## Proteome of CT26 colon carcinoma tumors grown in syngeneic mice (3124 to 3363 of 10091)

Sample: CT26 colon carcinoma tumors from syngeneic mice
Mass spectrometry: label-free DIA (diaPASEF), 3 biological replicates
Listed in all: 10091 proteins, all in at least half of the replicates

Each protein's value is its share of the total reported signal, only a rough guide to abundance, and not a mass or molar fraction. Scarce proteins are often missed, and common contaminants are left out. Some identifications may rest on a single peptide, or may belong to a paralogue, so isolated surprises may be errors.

| Rank | Gene name | Accession | Description | Share (ppm) | Seen in |
| --- | --- | --- | --- | --- | --- |
| 3124 | Rbsn | Q80Y56 | Rabenosyn-5 | 37 | 3/3 |
| 3125 | Ambp | Q07456 | Protein AMBP | 37 | 3/3 |
| 3126 | Znrd2 | P56873 | Protein ZNRD2 | 37 | 3/3 |
| 3127 | Otud4 | B2RRE7 | OTU domain-containing protein 4 | 37 | 3/3 |
| 3128 | Coa3 | Q9D2R6 | Cytochrome c oxidase assembly factor 3 homolog, mitochondrial | 37 | 3/3 |
| 3129 | Bpnt1 | Q9Z0S1 | 3'(2'),5'-bisphosphate nucleotidase 1 | 37 | 3/3 |
| 3130 | Ddrgk1 | Q80WW9 | DDRGK domain-containing protein 1 | 37 | 3/3 |
| 3131 | Vps28 | Q9D1C8 | Vacuolar protein sorting-associated protein 28 homolog | 37 | 3/3 |
| 3132 | Psmg1 | Q9JK23 | Proteasome assembly chaperone 1 | 37 | 3/3 |
| 3133 | Casp6 | O08738 | Caspase-6 | 37 | 3/3 |
| 3134 | Glod5 | Q9D8I3 | Glyoxalase domain-containing protein 5 | 37 | 3/3 |
| 3135 | Stau1 | Q9Z108 | Double-stranded RNA-binding protein Staufen homolog 1 | 37 | 3/3 |
| 3136 | Micu1 | Q8VCX5 | Calcium uptake protein 1, mitochondrial | 37 | 3/3 |
| 3137 | Spn | P15702 | Leukosialin | 37 | 3/3 |
| 3138 | Cux1 | P53564 | Homeobox protein cut-like 1 | 37 | 3/3 |
| 3139 | Mrps21 | P58059 | Small ribosomal subunit protein bS21m | 37 | 3/3 |
| 3140 | Aqr | Q8CFQ3 | RNA helicase aquarius | 37 | 3/3 |
| 3141 | Gpr141 | Q7TQP0 | Probable G-protein coupled receptor 141 | 37 | 3/3 |
| 3142 | Polr2g | P62488 | DNA-directed RNA polymerase II subunit RPB7 | 37 | 3/3 |
| 3143 | Mcat | Q8R3F5 | Malonyl-CoA-acyl carrier protein transacylase, mitochondrial | 37 | 3/3 |
| 3144 | Rnf121 | Q8R1Z9 | E3 ubiquitin ligase Rnf121 | 37 | 3/3 |
| 3145 | Vps33a | Q9D2N9 | Vacuolar protein sorting-associated protein 33A | 37 | 3/3 |
| 3146 | Trim56 | Q80VI1 | E3 ubiquitin-protein ligase TRIM56 | 37 | 3/3 |
| 3147 | Creb1 | Q01147 | Cyclic AMP-responsive element-binding protein 1 | 37 | 3/3 |
| 3148 | Nvl | Q9DBY8 | Nuclear valosin-containing protein-like | 37 | 3/3 |
| 3149 | Rap2c | Q8BU31 | Ras-related protein Rap-2c | 37 | 3/3 |
| 3150 | Ppip5k2 | Q6ZQB6 | Inositol hexakisphosphate and diphosphoinositol-pentakisphosphate kinase 2 | 37 | 3/3 |
| 3151 | Sfr1 | Q8BP27 | Swi5-dependent recombination DNA repair protein 1 homolog | 36 | 3/3 |
| 3152 | Itm2b | O89051 | Integral membrane protein 2B | 36 | 3/3 |
| 3153 | Ubac1 | Q8VDI7 | Ubiquitin-associated domain-containing protein 1 | 36 | 3/3 |
| 3154 | Lman2l | P59481 | VIP36-like protein | 36 | 3/3 |
| 3155 | Ssu72 | Q9CY97 | RNA polymerase II subunit A C-terminal domain phosphatase SSU72 | 36 | 3/3 |
| 3156 | Phax | Q9JJT9 | Phosphorylated adapter RNA export protein | 36 | 3/3 |
| 3157 | Junb | P09450 | Transcription factor JunB | 36 | 3/3 |
| 3158 | Eny2 | Q9JIX0 | Transcription and mRNA export factor ENY2 | 36 | 3/3 |
| 3159 | Dck | P43346 | Deoxycytidine kinase | 36 | 3/3 |
| 3160 | Plxna1 | P70206 | Plexin-A1 | 36 | 3/3 |
| 3161 | Steap1 | Q9CWR7 | STEAP1 protein | 36 | 3/3 |
| 3162 | Eif2d | Q61211 | Eukaryotic translation initiation factor 2D | 36 | 3/3 |
| 3163 | Epb42 | P49222 | Protein 4.2 | 36 | 3/3 |
| 3164 | Exoc3 | Q6KAR6 | Exocyst complex component 3 | 36 | 3/3 |
| 3165 | Nid2 | O88322 | Nidogen-2 | 36 | 3/3 |
| 3166 | Tram2 | Q924Z5 | Translocating chain-associated membrane protein 2 | 36 | 3/3 |
| 3167 | Ephb2 | P54763 | Ephrin type-B receptor 2 | 36 | 3/3 |
| 3168 | Gsk3b | Q9WV60 | Glycogen synthase kinase-3 beta | 36 | 3/3 |
| 3169 | Atp2a3 | Q64518 | Sarcoplasmic/endoplasmic reticulum calcium ATPase 3 | 36 | 3/3 |
| 3170 | Dpf2 | Q61103 | Zinc finger protein ubi-d4 | 36 | 3/3 |
| 3171 | Nrp2 | O35375 | Neuropilin-2 | 36 | 3/3 |
| 3172 | Pdpr | Q7TSQ8 | Pyruvate dehydrogenase phosphatase regulatory subunit, mitochondrial | 36 | 3/3 |
| 3173 | Dctn4 | Q8CBY8 | Dynactin subunit 4 | 36 | 3/3 |
| 3174 | Ubqln4 | Q99NB8 | Ubiquilin-4 | 36 | 3/3 |
| 3175 | Slc66a3 | Q8C6U2 | Solute carrier family 66 member 3 | 36 | 3/3 |
| 3176 | Mrpl48 | Q8JZS9 | Large ribosomal subunit protein mL48 | 36 | 3/3 |
| 3177 | Mrpl40 | Q9Z2Q5 | Large ribosomal subunit protein mL40 | 36 | 3/3 |
| 3178 | Galk2 | Q68FH4 | N-acetylgalactosamine kinase | 36 | 3/3 |
| 3179 | Wwp1 | Q8BZZ3 | NEDD4-like E3 ubiquitin-protein ligase WWP1 | 36 | 3/3 |
| 3180 | Pdzd8 | B9EJ80 | PDZ domain-containing protein 8 | 36 | 3/3 |
| 3181 | Tlr13 | Q6R5N8 | Toll-like receptor 13 | 36 | 3/3 |
| 3182 | Nt5c3a | Q9D020 | Cytosolic 5'-nucleotidase 3A | 36 | 3/3 |
| 3183 | Cmtm3 | Q99LJ5 | CKLF-like MARVEL transmembrane domain-containing protein 3 | 36 | 3/3 |
| 3184 | Wbp11 | Q923D5 | WW domain-binding protein 11 | 36 | 3/3 |
| 3185 | Itga11 | P61622 | Integrin alpha-11 | 36 | 2/3 |
| 3186 | Aars2 | Q14CH7 | Alanine--tRNA ligase, mitochondrial | 36 | 3/3 |
| 3187 | Tgfbi | P82198 | Transforming growth factor-beta-induced protein ig-h3 | 36 | 3/3 |
| 3188 | Aida | Q8C4Q6 | Axin interactor, dorsalization-associated protein | 36 | 3/3 |
| 3189 | Srpk1 | O70551 | SRSF protein kinase 1 | 36 | 3/3 |
| 3190 | Dcaf8 | Q8N7N5 | DDB1- and CUL4-associated factor 8 | 36 | 3/3 |
| 3191 | Ints14 | Q8R3P6 | Integrator complex subunit 14 | 36 | 3/3 |
| 3192 | Itsn1 | Q9Z0R4 | Intersectin-1 | 36 | 3/3 |
| 3193 | Cdk11b | P24788 | Cyclin-dependent kinase 11B | 36 | 3/3 |
| 3194 | Hgh1 | Q8C3I8 | Protein HGH1 homolog | 36 | 3/3 |
| 3195 | Scamp1 | Q8K021 | Secretory carrier-associated membrane protein 1 | 36 | 3/3 |
| 3196 | Dhx30 | Q99PU8 | ATP-dependent RNA helicase DHX30 | 36 | 3/3 |
| 3197 | Pcyt2 | Q922E4 | Ethanolamine-phosphate cytidylyltransferase | 36 | 3/3 |
| 3198 | Rdh10 | Q8VCH7 | Retinol dehydrogenase 10 | 36 | 3/3 |
| 3199 | Tex10 | Q3URQ0 | Testis-expressed protein 10 | 36 | 3/3 |
| 3200 | Qdpr | Q8BVI4 | Dihydropteridine reductase | 36 | 3/3 |
| 3201 | Gphn | Q8BUV3 | Gephyrin | 36 | 3/3 |
| 3202 | Atp6v0a2 | P15920 | V-type proton ATPase 116 kDa subunit a 2 | 36 | 3/3 |
| 3203 | Gimap4 | Q99JY3 | GTPase IMAP family member 4 | 36 | 3/3 |
| 3204 | Ubac2 | Q8R1K1 | Ubiquitin-associated domain-containing protein 2 | 36 | 3/3 |
| 3205 | Ado | Q6PDY2 | 2-aminoethanethiol dioxygenase | 36 | 3/3 |
| 3206 | Aldh3b1 | Q80VQ0 | Aldehyde dehydrogenase family 3 member B1 | 36 | 3/3 |
| 3207 | Kras | P32883 | GTPase KRas | 35 | 3/3 |
| 3208 | Dennd4c | A6H8H2 | DENN domain-containing protein 4C | 35 | 3/3 |
| 3209 | Plvap | Q91VC4 | Plasmalemma vesicle-associated protein | 35 | 3/3 |
| 3210 | Tmem120a | Q8C1E7 | Transmembrane protein 120A | 35 | 3/3 |
| 3211 | Dctn3 | Q9Z0Y1 | Dynactin subunit 3 | 35 | 3/3 |
| 3212 | Slc25a46 | Q9CQS4 | Mitochondrial outer membrane protein SLC25A46 | 35 | 3/3 |
| 3213 | Chchd4 | Q8VEA4 | Mitochondrial intermembrane space import and assembly protein 40 | 35 | 3/3 |
| 3214 | Cyth1 | Q9QX11 | Cytohesin-1 | 35 | 3/3 |
| 3215 | Wwox | Q91WL8 | WW domain-containing oxidoreductase | 35 | 3/3 |
| 3216 | Vps11 | Q91W86 | Vacuolar protein sorting-associated protein 11 homolog | 35 | 3/3 |
| 3217 | Strn4 | P58404 | Striatin-4 | 35 | 3/3 |
| 3218 | Son | Q9QX47 | Protein SON | 35 | 3/3 |
| 3219 | Grcc10 | O35127 | Protein C10 | 35 | 3/3 |
| 3220 | Yy1 | Q00899 | Transcriptional repressor protein YY1 | 35 | 3/3 |
| 3221 | Pecr | Q99MZ7 | Peroxisomal trans-2-enoyl-CoA reductase | 35 | 3/3 |
| 3222 | Tnfrsf23 | Q9ER63 | Tumor necrosis factor receptor superfamily member 23 | 35 | 3/3 |
| 3223 | Ccdc93 | Q7TQK5 | Coiled-coil domain-containing protein 93 | 35 | 3/3 |
| 3224 | Commd5 | Q8R395 | COMM domain-containing protein 5 | 35 | 3/3 |
| 3225 | Hk3 | Q3TRM8 | Hexokinase-3 | 35 | 3/3 |
| 3226 | Map2k4 | P47809 | Dual specificity mitogen-activated protein kinase kinase 4 | 35 | 3/3 |
| 3227 | Nrf1 | Q9WU00 | Nuclear respiratory factor 1 | 35 | 3/3 |
| 3228 | Nutf2 | P61971 | Nuclear transport factor 2 | 35 | 3/3 |
| 3229 | Golga5 | Q9QYE6 | Golgin subfamily A member 5 | 35 | 3/3 |
| 3230 | Gga1 | Q8R0H9 | ADP-ribosylation factor-binding protein GGA1 | 35 | 3/3 |
| 3231 | Nudt9 | Q8BVU5 | ADP-ribose pyrophosphatase, mitochondrial | 35 | 3/3 |
| 3232 | Amfr | Q9R049 | E3 ubiquitin-protein ligase AMFR | 35 | 3/3 |
| 3233 | Lancl2 | Q9JJK2 | LanC-like protein 2 | 35 | 3/3 |
| 3234 | Syap1 | Q9D5V6 | Synapse-associated protein 1 | 35 | 3/3 |
| 3235 | Jak1 | P52332 | Tyrosine-protein kinase JAK1 | 35 | 3/3 |
| 3236 | Impact | O55091 | Protein IMPACT | 35 | 3/3 |
| 3237 | Mfn2 | Q80U63 | Mitofusin-2 | 35 | 3/3 |
| 3238 | Abraxas2 | Q3TCJ1 | BRISC complex subunit Abraxas 2 | 35 | 3/3 |
| 3239 | Fhod1 | Q6P9Q4 | FH1/FH2 domain-containing protein 1 | 35 | 3/3 |
| 3240 | Dag1 | Q62165 | Dystroglycan 1 | 35 | 3/3 |
| 3241 | Mrps26 | Q80ZS3 | Small ribosomal subunit protein mS26 | 35 | 3/3 |
| 3242 | Ankrd17 | Q99NH0 | Ankyrin repeat domain-containing protein 17 | 35 | 3/3 |
| 3243 | Hagh | Q99KB8 | Hydroxyacylglutathione hydrolase, mitochondrial | 35 | 3/3 |
| 3244 | Ifi211 | P0DOV1 | Interferon-activable protein 211 | 35 | 3/3 |
| 3245 | Mapk14 | P47811 | Mitogen-activated protein kinase 14 | 35 | 3/3 |
| 3246 | Dmap1 | Q9JI44 | DNA methyltransferase 1-associated protein 1 | 35 | 3/3 |
| 3247 | Pgm3 | Q9CYR6 | Phosphoacetylglucosamine mutase | 35 | 3/3 |
| 3248 | Trappc4 | Q9ES56 | Trafficking protein particle complex subunit 4 | 35 | 3/3 |
| 3249 | Fip1l1 | Q9D824 | Pre-mRNA 3'-end-processing factor FIP1 | 35 | 3/3 |
| 3250 | Mt2 | P02798 | Metallothionein-2 | 35 | 3/3 |
| 3251 | Wdr45b | Q9CR39 | WD repeat domain phosphoinositide-interacting protein 3 | 35 | 3/3 |
| 3252 | Hs2st1 | Q8R3H7 | Heparan sulfate 2-O-sulfotransferase 1 | 35 | 3/3 |
| 3253 | Chaf1b | Q9D0N7 | Chromatin assembly factor 1 subunit B | 35 | 3/3 |
| 3254 | Q8WUR0 | Q8WUR0 | Protein C19orf12 homolog | 35 | 3/3 |
| 3255 | Ptdss1 | Q99LH2 | Phosphatidylserine synthase 1 | 35 | 3/3 |
| 3256 | Ca3 | P16015 | Carbonic anhydrase 3 | 35 | 3/3 |
| 3257 | Nagk | Q9QZ08 | N-acetyl-D-glucosamine kinase | 35 | 3/3 |
| 3258 | Usp19 | Q3UJD6 | Ubiquitin carboxyl-terminal hydrolase 19 | 35 | 3/3 |
| 3259 | Lcn2 | P11672 | Neutrophil gelatinase-associated lipocalin | 35 | 3/3 |
| 3260 | Sytl5 | Q80T23 | Synaptotagmin-like protein 5 | 35 | 3/3 |
| 3261 | Cd38 | P56528 | ADP-ribosyl cyclase/cyclic ADP-ribose hydrolase 1 | 35 | 3/3 |
| 3262 | Nfyb | P63139 | Nuclear transcription factor Y subunit beta | 35 | 3/3 |
| 3263 | Tfip11 | Q9ERA6 | Tuftelin-interacting protein 11 | 35 | 3/3 |
| 3264 | Cdc42bpa | Q3UU96 | Serine/threonine-protein kinase MRCK alpha | 35 | 3/3 |
| 3265 | Mrrf | Q9D6S7 | Ribosome-recycling factor, mitochondrial | 35 | 3/3 |
| 3266 | Xxylt1 | Q3U4G3 | Xyloside xylosyltransferase 1 | 35 | 3/3 |
| 3267 | Reps1 | O54916 | RalBP1-associated Eps domain-containing protein 1 | 35 | 3/3 |
| 3268 | Chchd2 | Q9D1L0 | Coiled-coil-helix-coiled-coil-helix domain-containing protein 2 | 35 | 3/3 |
| 3269 | Dnajc9 | Q91WN1 | DnaJ homolog subfamily C member 9 | 35 | 3/3 |
| 3270 | Anapc1 | P53995 | Anaphase-promoting complex subunit 1 | 35 | 3/3 |
| 3271 | Arl2 | Q9D0J4 | ADP-ribosylation factor-like protein 2 | 34 | 3/3 |
| 3272 | Malsu1 | Q9CWV0 | Mitochondrial assembly of ribosomal large subunit protein 1 | 34 | 3/3 |
| 3273 | Tmod1 | P49813 | Tropomodulin-1 | 34 | 3/3 |
| 3274 | Zdhhc13 | Q9CWU2 | Palmitoyltransferase ZDHHC13 | 34 | 3/3 |
| 3275 | Elac2 | Q80Y81 | Zinc phosphodiesterase ELAC protein 2 | 34 | 3/3 |
| 3276 | Tmem160 | Q9D938 | Transmembrane protein 160 | 34 | 3/3 |
| 3277 | Piwil4 | Q8CGT6 | Piwi-like protein 4 | 34 | 3/3 |
| 3278 | Rps6ka4 | Q9Z2B9 | Ribosomal protein S6 kinase alpha-4 | 34 | 3/3 |
| 3279 | Mtfr1l | Q9CWE0 | Mitochondrial fission regulator 1-like | 34 | 3/3 |
| 3280 | Tmem30a | Q8VEK0 | Cell cycle control protein 50A | 34 | 3/3 |
| 3281 | Arrb2 | Q91YI4 | Beta-arrestin-2 | 34 | 3/3 |
| 3282 | Rab32 | Q9CZE3 | Ras-related protein Rab-32 | 34 | 3/3 |
| 3283 | Pkn1 | P70268 | Serine/threonine-protein kinase N1 | 34 | 3/3 |
| 3284 | Tmem168 | Q91VX9 | Transmembrane protein 168 | 34 | 3/3 |
| 3285 | Rab24 | P35290 | Ras-related protein Rab-24 | 34 | 3/3 |
| 3286 | Fkbp15 | Q6P9Q6 | FK506-binding protein 15 | 34 | 3/3 |
| 3287 | Dnaaf10 | Q8BGF3 | Dynein axonemal assembly factor 10 | 34 | 3/3 |
| 3288 | Gtf2f1 | Q3THK3 | General transcription factor IIF subunit 1 | 34 | 3/3 |
| 3289 | Rpap3 | Q9D706 | RNA polymerase II-associated protein 3 | 34 | 3/3 |
| 3290 | Trex1 | Q91XB0 | Three-prime repair exonuclease 1 | 34 | 3/3 |
| 3291 | Btf3 | Q64152 | Transcription factor BTF3 | 34 | 3/3 |
| 3292 | Hook3 | Q8BUK6 | Protein Hook homolog 3 | 34 | 3/3 |
| 3293 | Gak | Q99KY4 | Cyclin-G-associated kinase | 34 | 3/3 |
| 3294 | Hsd17b7 | O88736 | 3-keto-steroid reductase/17-beta-hydroxysteroid dehydrogenase 7 | 34 | 3/3 |
| 3295 | Snx4 | Q91YJ2 | Sorting nexin-4 | 34 | 3/3 |
| 3296 | Pdcl3 | Q8BVF2 | Phosducin-like protein 3 | 34 | 3/3 |
| 3297 | Vps35l | Q8BWQ6 | VPS35 endosomal protein-sorting factor-like | 34 | 3/3 |
| 3298 | Tgfbr3 | O88393 | Transforming growth factor beta receptor type 3 | 34 | 3/3 |
| 3299 | Hdhd2 | Q3UGR5 | Haloacid dehalogenase-like hydrolase domain-containing protein 2 | 34 | 3/3 |
| 3300 | Ube4b | Q9ES00 | Ubiquitin conjugation factor E4 B | 34 | 3/3 |
| 3301 | Mgst1 | Q91VS7 | Microsomal glutathione S-transferase 1 | 34 | 3/3 |
| 3302 | Cyth4 | Q80YW0 | Cytohesin-4 | 34 | 3/3 |
| 3303 | Klhdc4 | Q921I2 | Kelch domain-containing protein 4 | 34 | 3/3 |
| 3304 | Eri1 | Q7TMF2 | 3'-5' exoribonuclease 1 | 34 | 3/3 |
| 3305 | Znrf3 | Q5SSZ7 | E3 ubiquitin-protein ligase ZNRF3 | 34 | 3/3 |
| 3306 | Utp3 | Q9JI13 | Something about silencing protein 10 | 34 | 3/3 |
| 3307 | Mbd2 | Q9Z2E1 | Methyl-CpG-binding domain protein 2 | 34 | 3/3 |
| 3308 | Txndc9 | Q9CQ79 | Thioredoxin domain-containing protein 9 | 34 | 3/3 |
| 3309 | Trappc5 | Q9CQA1 | Trafficking protein particle complex subunit 5 | 34 | 3/3 |
| 3310 | Ddr2 | Q62371 | Discoidin domain-containing receptor 2 | 34 | 3/3 |
| 3311 | Serinc1 | Q9QZI8 | Serine incorporator 1 | 34 | 3/3 |
| 3312 | Stard3nl | Q9DCI3 | STARD3 N-terminal-like protein | 34 | 3/3 |
| 3313 | Eya3 | P97480 | Protein phosphatase EYA3 | 34 | 3/3 |
| 3314 | Dcun1d1 | Q9QZ73 | DCN1-like protein 1 | 34 | 3/3 |
| 3315 | Clcc1 | Q99LI2 | Chloride channel CLIC-like protein 1 | 34 | 3/3 |
| 3316 | Ndrg3 | Q9QYF9 | Protein NDRG3 | 34 | 3/3 |
| 3317 | Isca2 | Q9DCB8 | Iron-sulfur cluster assembly 2 homolog, mitochondrial | 34 | 3/3 |
| 3318 | Gys1 | Q9Z1E4 | Glycogen [starch] synthase, muscle | 34 | 3/3 |
| 3319 | H60b | B1B212 | Histocompatibility antigen 60b | 34 | 3/3 |
| 3320 | Ralgapa1 | Q6GYP7 | Ral GTPase-activating protein subunit alpha-1 | 34 | 3/3 |
| 3321 | Aurkb | O70126 | Aurora kinase B | 34 | 3/3 |
| 3322 | Pi4k2b | Q8CBQ5 | Phosphatidylinositol 4-kinase type 2-beta | 34 | 3/3 |
| 3323 | Cttnbp2nl | Q99LJ0 | CTTNBP2 N-terminal-like protein | 34 | 3/3 |
| 3324 | Cep170 | Q6A065 | Centrosomal protein of 170 kDa | 34 | 3/3 |
| 3325 | Exoc1 | Q8R3S6 | Exocyst complex component 1 | 34 | 3/3 |
| 3326 | Rpl32-ps | P17932 | Putative large ribosomal subunit protein eL32' | 34 | 3/3 |
| 3327 | Plek | Q9JHK5 | Pleckstrin | 34 | 3/3 |
| 3328 | Bccip | Q9CWI3 | BRCA2 and CDKN1A-interacting protein | 34 | 3/3 |
| 3329 | Ccdc88a | Q5SNZ0 | Girdin | 34 | 3/3 |
| 3330 | Gpd1l | Q3ULJ0 | Glycerol-3-phosphate dehydrogenase 1-like protein | 34 | 3/3 |
| 3331 | Lias | Q99M04 | Lipoyl synthase, mitochondrial | 34 | 3/3 |
| 3332 | Fam3c | Q91VU0 | Protein FAM3C | 34 | 3/3 |
| 3333 | Saa4 | P31532 | Serum amyloid A-4 protein | 34 | 3/3 |
| 3334 | Pxn | Q8VI36 | Paxillin | 34 | 3/3 |
| 3335 | Aldh6a1 | Q9EQ20 | Methylmalonate-semialdehyde/malonate-semialdehyde dehydrogenase [acylating], mitochondrial | 34 | 3/3 |
| 3336 | Las1l | A2BE28 | Ribosomal biogenesis protein LAS1L | 34 | 3/3 |
| 3337 | Ppp4r1 | Q8K2V1 | Serine/threonine-protein phosphatase 4 regulatory subunit 1 | 33 | 3/3 |
| 3338 | Ykt6 | Q9CQW1 | Synaptobrevin homolog YKT6 | 33 | 3/3 |
| 3339 | Supv3l1 | Q80YD1 | ATP-dependent RNA helicase SUPV3L1, mitochondrial | 33 | 3/3 |
| 3340 | Akr1b7 | P21300 | Aldo-keto reductase family 1 member B7 | 33 | 3/3 |
| 3341 | Zbtb11 | G5E8B9 | Zinc finger and BTB domain-containing protein 11 | 33 | 3/3 |
| 3342 | Ptk7 | Q8BKG3 | Inactive tyrosine-protein kinase 7 | 33 | 3/3 |
| 3343 | Ctc1 | Q5SUQ9 | CST complex subunit CTC1 | 33 | 3/3 |
| 3344 | Plbd1 | Q8VCI0 | Phospholipase B-like 1 | 33 | 3/3 |
| 3345 | Tram1 | Q91V04 | Translocating chain-associated membrane protein 1 | 33 | 3/3 |
| 3346 | Trabd | Q99JY4 | TraB domain-containing protein | 33 | 3/3 |
| 3347 | Cdc73 | Q8JZM7 | Parafibromin | 33 | 3/3 |
| 3348 | Nelfcd | Q922L6 | Negative elongation factor D | 33 | 3/3 |
| 3349 | Prim2 | P33610 | DNA primase large subunit | 33 | 3/3 |
| 3350 | Ciao1 | Q99KN2 | Probable cytosolic iron-sulfur protein assembly protein CIAO1 | 33 | 3/3 |
| 3351 | Pak1ip1 | Q9DCE5 | p21-activated protein kinase-interacting protein 1 | 33 | 3/3 |
| 3352 | Bckdk | O55028 | Branched-chain alpha-ketoacid dehydrogenase kinase | 33 | 3/3 |
| 3353 | Slc6a9 | P28571 | Sodium- and chloride-dependent glycine transporter 1 | 33 | 3/3 |
| 3354 | Man2a2 | Q8BRK9 | Alpha-mannosidase 2x | 33 | 3/3 |
| 3355 | Pin1 | Q9QUR7 | Peptidyl-prolyl cis-trans isomerase NIMA-interacting 1 | 33 | 3/3 |
| 3356 | Sp110 | Q8BVK9 | Sp110 nuclear body protein | 33 | 3/3 |
| 3357 | Abcb6 | Q9DC29 | ATP-binding cassette sub-family B member 6 | 33 | 3/3 |
| 3358 | Plscr1 | Q9JJ00 | Phospholipid scramblase 1 | 33 | 3/3 |
| 3359 | B4galnt1 | Q09200 | Beta-1,4 N-acetylgalactosaminyltransferase 1 | 33 | 3/3 |
| 3360 | Pla2g15 | Q8VEB4 | Lysosomal phospholipase A and acyltransferase | 33 | 3/3 |
| 3361 | Lmbrd1 | Q8K0B2 | Lysosomal cobalamin transport escort protein LMBD1 | 33 | 3/3 |
| 3362 | Ube2e3 | P52483 | Ubiquitin-conjugating enzyme E2 E3 | 33 | 3/3 |
| 3363 | Cstf1 | Q99LC2 | Cleavage stimulation factor subunit 1 | 33 | 3/3 |